== Cricetulus griseus I79_001874 (Sorting nexin-5) ==

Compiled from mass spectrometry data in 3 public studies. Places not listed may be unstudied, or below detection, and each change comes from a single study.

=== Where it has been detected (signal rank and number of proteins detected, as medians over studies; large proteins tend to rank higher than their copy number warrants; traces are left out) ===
• CHO-K1 cells; no. 2000 of 5000 (2 studies, 1600 to 2400)
• CHO-K1GS cells; no. 2200 of 4700 (1 study)

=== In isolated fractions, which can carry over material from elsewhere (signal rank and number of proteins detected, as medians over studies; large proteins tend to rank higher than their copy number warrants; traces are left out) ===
• CHO cells, subcellular fractions pooled; no. 880 of 4600 (1 study)